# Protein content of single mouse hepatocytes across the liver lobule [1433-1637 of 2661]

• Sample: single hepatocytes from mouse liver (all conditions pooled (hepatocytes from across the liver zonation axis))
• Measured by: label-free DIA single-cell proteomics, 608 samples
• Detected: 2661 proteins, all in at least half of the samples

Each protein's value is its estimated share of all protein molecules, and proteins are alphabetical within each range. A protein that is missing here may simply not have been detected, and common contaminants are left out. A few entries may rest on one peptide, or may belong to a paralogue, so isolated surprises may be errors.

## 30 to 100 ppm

| gene name | protein |
| --- | --- |
| Abca9 | ATP-binding cassette sub-family A member 9 |
| Abcb8 | Mitochondrial potassium channel ATP-binding subunit |
| Abcc3 | ATP-binding cassette sub-family C member 3 |
| Acp5 | Tartrate-resistant acid phosphatase type 5 |
| Afg3l1 | Mitochondrial inner membrane m-AAA protease component AFG3L1 |
| Anxa2 | Annexin A2 |
| Anxa4 | Annexin A4 |
| Ap2s1 | AP-2 complex subunit sigma |
| Atad1 | Outer mitochondrial transmembrane helix translocase |
| Bche | Cholinesterase |
| Bcl2l1 | Bcl-2-like protein 1 |
| Bnip3 | BCL2/adenovirus E1B 19 kDa protein-interacting protein 3 |
| Bst2 | Bone marrow stromal antigen 2 |
| Btf3 | Transcription factor BTF3 |
| Cct4 | T-complex protein 1 subunit delta |
| Cds2 | Phosphatidate cytidylyltransferase 2 |
| Cgn | Cingulin |
| Clptm1 | Putative lipid scramblase CLPTM1 |
| Cox7a1 | Cytochrome c oxidase subunit 7A1, mitochondrial |
| Ctsb | Cathepsin B |
| Cyp17a1 | Steroid 17-alpha-hydroxylase/17,20 lyase |
| Dhfr | Dihydrofolate reductase |
| Dtymk | Thymidylate kinase |
| Eftud2 | 116 kDa U5 small nuclear ribonucleoprotein component |
| Eif3g | Eukaryotic translation initiation factor 3 subunit G |
| Elmod2 | ELMO domain-containing protein 2 |
| Fam3c | Protein FAM3C |
| Fetub | Fetuin-B |
| Foxred1 | FAD-dependent oxidoreductase domain-containing protein 1 |
| Gpi | Glucose-6-phosphate isomerase |
| Gprc5c | G-protein coupled receptor family C group 5 member C |
| Gstm7 | Glutathione S-transferase Mu 7 |
| H2-K1 | H-2 class I histocompatibility antigen, K-B alpha chain |
| Hax1 | HCLS1-associated protein X-1 |
| Hmox2 | Heme oxygenase 2 |
| Hspa4 | Heat shock 70 kDa protein 4 |
| Isca1 | Iron-sulfur cluster assembly 1 homolog, mitochondrial |
| Isoc1 | Isochorismatase domain-containing protein 1 |
| Lpgat1 | Acyl-CoA:lysophosphatidylglycerol acyltransferase 1 |
| Mocs1 | Molybdenum cofactor biosynthesis protein 1 |
| Mrpl10 | Large ribosomal subunit protein uL10m |
| Mrpl21 | Large ribosomal subunit protein bL21m |
| Nsfl1c | NSFL1 cofactor p47 |
| Nudt21 | Cleavage and polyadenylation specificity factor subunit 5 |
| Ola1 | Obg-like ATPase 1 |
| Ormdl1 | ORM1-like protein 1 |
| Os9 | Protein OS-9 |
| Pacsin3 | Protein kinase C and casein kinase II substrate protein 3 |
| Prpf40a | Pre-mRNA-processing factor 40 homolog A |
| Psmd8 | 26S proteasome non-ATPase regulatory subunit 8 |
| Pym1 | Partner of Y14 and mago |
| Rhoa | Transforming protein RhoA |
| Rmdn2 | Regulator of microtubule dynamics protein 2 |
| Rnps1 | RNA-binding protein with serine-rich domain 1 |
| Sar1a | Small COPII coat GTPase SAR1A |
| Scamp3 | Secretory carrier-associated membrane protein 3 |
| Selenbp1 | Methanethiol oxidase |
| Shmt1 | Serine hydroxymethyltransferase, cytosolic |
| Shpk | Sedoheptulokinase |
| Slc35b2 | Adenosine 3'-phospho 5'-phosphosulfate transporter 1 |
| Snrnp40 | U5 small nuclear ribonucleoprotein 40 kDa protein |
| Snrpa1 | U2 small nuclear ribonucleoprotein A' |
| Snrpb2 | U2 small nuclear ribonucleoprotein B'' |
| Srp14 | Signal recognition particle 14 kDa protein |
| Stom | Stomatin |
| Stx8 | Syntaxin-8 |
| Tapbp | Tapasin |
| Tefm | Transcription elongation factor, mitochondrial |
| Tgoln1 | Trans-Golgi network integral membrane protein 1 |
| Tm9sf3 | Transmembrane 9 superfamily member 3 |
| Tmub1 | Transmembrane and ubiquitin-like domain-containing protein 1 |
| Top1 | DNA topoisomerase 1 |
| Ufsp2 | Ufm1-specific protease 2 |
| Vamp7 | Vesicle-associated membrane protein 7 |

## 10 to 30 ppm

| symbol | description |
| --- | --- |
| Abcg8 | ATP-binding cassette sub-family G member 8 |
| Acp1 | Low molecular weight phosphotyrosine protein phosphatase |
| Actn1 | Alpha-actinin-1 |
| Actr1a | Alpha-centractin |
| Afmid | Kynurenine formamidase |
| Alyref2 | Aly/REF export factor 2 |
| Ap1m1 | AP-1 complex subunit mu-1 |
| Arl8a | ADP-ribosylation factor-like protein 8A |
| Arpc1a | Actin-related protein 2/3 complex subunit 1A |
| Arpc5l | Actin-related protein 2/3 complex subunit 5-like protein |
| B4galt1 | Beta-1,4-galactosyltransferase 1 |
| Bdh2 | Dehydrogenase/reductase SDR family member 6 |
| C4b | Complement C4-B |
| C8b | Complement component C8 beta chain |
| Ccdc90b | Coiled-coil domain-containing protein 90B, mitochondrial |
| Cct5 | T-complex protein 1 subunit epsilon |
| Cdc27 | Cell division cycle protein 27 homolog |
| Cdc37 | Hsp90 co-chaperone Cdc37 |
| Cdk5rap3 | CDK5 regulatory subunit-associated protein 3 |
| Ces1c | Carboxylesterase 1C |
| Chchd2 | Coiled-coil-helix-coiled-coil-helix domain-containing protein 2 |
| Clint1 | Clathrin interactor 1 |
| Cmas | N-acylneuraminate cytidylyltransferase |
| Colgalt1 | Procollagen galactosyltransferase 1 |
| Coq5 | 2-methoxy-6-polyprenyl-1,4-benzoquinol methylase, mitochondrial |
| Cp | Ceruloplasmin |
| Ctsl | Procathepsin L |
| Dap | Death-associated protein 1 |
| Ddb1 | DNA damage-binding protein 1 |
| Ddi2 | Protein DDI1 homolog 2 |
| Derl1 | Derlin-1 |
| Dio1 | Type I iodothyronine deiodinase |
| Ears2 | Nondiscriminating glutamyl-tRNA synthetase EARS2, mitochondrial |
| Ebpl | Emopamil-binding protein-like |
| Eif4a3 | Eukaryotic initiation factor 4A-III |
| Eif4e | Eukaryotic translation initiation factor 4E |
| Eif4h | Eukaryotic translation initiation factor 4H |
| Elob | Elongin-B |
| Elovl1 | Very long chain fatty acid elongase 1 |
| Enpep | Glutamyl aminopeptidase |
| Fkbp1a | Peptidyl-prolyl cis-trans isomerase FKBP1A |
| Fkbp3 | Peptidyl-prolyl cis-trans isomerase FKBP3 |
| Fndc3a | Fibronectin type-III domain-containing protein 3A |
| Gapdhs | Glyceraldehyde-3-phosphate dehydrogenase, testis-specific |
| Gars1 | Glycine--tRNA ligase |
| Gatb | Glutamyl-tRNA(Gln) amidotransferase subunit B, mitochondrial |
| Gclc | Glutamate--cysteine ligase catalytic subunit |
| Glrx3 | Glutaredoxin-3 |
| Glyr1 | Cytokine-like nuclear factor N-PAC |
| Gnai2 | Guanine nucleotide-binding protein G(i) subunit alpha-2 |
| Gns | N-acetylglucosamine-6-sulfatase |
| Gpat4 | Glycerol-3-phosphate acyltransferase 4 |
| Grsf1 | G-rich sequence factor 1 |
| Hmgb1 | High mobility group protein B1 |
| Hnrnpa0 | Heterogeneous nuclear ribonucleoprotein A0 |
| Hnrnph2 | Heterogeneous nuclear ribonucleoprotein H2 |
| Hspb8 | Heat shock protein beta-8 |
| Igsf5 | Immunoglobulin superfamily member 5 |
| Ik | Protein Red |
| Itgb1 | Integrin beta-1 |
| Itm2b | Integral membrane protein 2B |
| Kdsr | 3-ketodihydrosphingosine reductase |
| Khsrp | Far upstream element-binding protein 2 |
| Lamp1 | Lysosome-associated membrane glycoprotein 1 |
| Lamp2 | Lysosome-associated membrane glycoprotein 2 |
| Lin7c | Protein lin-7 homolog C |
| Lmf1 | Lipase maturation factor 1 |
| Lrp1 | Prolow-density lipoprotein receptor-related protein 1 |
| Macrod1 | ADP-ribose glycohydrolase MACROD1 |
| Mars1 | Methionine--tRNA ligase, cytoplasmic |
| Mcu | Calcium uniporter protein, mitochondrial |
| Mrpl44 | Large ribosomal subunit protein mL44 |
| Mrps18c | Small ribosomal subunit protein bS18m |
| Mrps6 | Small ribosomal subunit protein bS6m |
| Mrps9 | Small ribosomal subunit protein uS9m |
| Mtnd5 | NADH-ubiquinone oxidoreductase chain 5 |
| Napg | Gamma-soluble NSF attachment protein |
| Ndufb1 | NADH dehydrogenase [ubiquinone] 1 beta subcomplex subunit 1 |
| Nefl | Neurofilament light polypeptide |
| Nipsnap3b | Protein NipSnap homolog 3B |
| Nubpl | Iron-sulfur cluster transfer protein NUBPL |
| Oxld1 | Oxidoreductase-like domain-containing protein 1 |
| Papss2 | Bifunctional 3'-phosphoadenosine 5'-phosphosulfate synthase 2 |
| Pex16 | Peroxisomal membrane protein PEX16 |
| Pex26 | Peroxisome assembly protein 26 |
| Pex5 | Peroxisomal targeting signal 1 receptor |
| Pigr | Polymeric immunoglobulin receptor |
| Plin2 | Perilipin-2 |
| Pmm2 | Phosphomannomutase 2 |
| Pnn | Pinin |
| Pnpla8 | Calcium-independent phospholipase A2-gamma |
| Pnpo | Pyridoxine-5'-phosphate oxidase |
| Ppard | Peroxisome proliferator-activated receptor delta |
| Psmb7 | Proteasome subunit beta type-7 |
| Ptgr2 | Prostaglandin reductase 2 |
| Rmnd1 | Required for meiotic nuclear division protein 1 homolog |
| Rnh1 | Ribonuclease inhibitor |
| Rsl24d1 | Probable ribosome biogenesis protein RLP24 |
| Sarnp | SAP domain-containing ribonucleoprotein |
| Scfd1 | Sec1 family domain-containing protein 1 |
| Sdhaf1 | Succinate dehydrogenase assembly factor 1, mitochondrial |
| Selenos | Selenoprotein S |
| Sgpp1 | Sphingosine-1-phosphate phosphatase 1 |
| Slc20a2 | Sodium-dependent phosphate transporter 2 |
| Slc2a9 | Solute carrier family 2, facilitated glucose transporter member 9 |
| Snrpd1 | Small nuclear ribonucleoprotein Sm D1 |
| Snw1 | SNW domain-containing protein 1 |
| Sri | Sorcin |
| Srsf10 | Serine/arginine-rich splicing factor 10 |
| Ssr2 | Translocon-associated protein subunit beta |
| St3gal1 | CMP-N-acetylneuraminate-beta-galactosamide-alpha-2,3-sialyltransferase 1 |
| Stt3b | Dolichyl-diphosphooligosaccharide--protein glycosyltransferase subunit STT3B |
| Stx4 | Syntaxin-4 |
| Sub1 | Activated RNA polymerase II transcriptional coactivator p15 |
| Sult2a8 | Sulfotransferase 2A8 |
| Tapt1 | Transmembrane anterior posterior transformation protein 1 |
| Tcp1 | T-complex protein 1 subunit alpha |
| Tjp1 | Tight junction protein 1 |
| Tmem106b | Transmembrane protein 106B |
| Tpmt | Thiopurine S-methyltransferase |
| Triap1 | TP53-regulated inhibitor of apoptosis 1 |
| Txndc17 | Thioredoxin domain-containing protein 17 |
| Ubac2 | Ubiquitin-associated domain-containing protein 2 |
| Ube2l3 | Ubiquitin-conjugating enzyme E2 L3 |
| Ugdh | UDP-glucose 6-dehydrogenase |
| Uso1 | General vesicular transport factor p115 |
| Wars2 | Tryptophan--tRNA ligase, mitochondrial |
| Wdr83os | PAT complex subunit Asterix |
| Xylb | Xylulose kinase |
| Yme1l1 | ATP-dependent zinc metalloprotease YME1L1 |
| Ywhaq | 14-3-3 protein theta |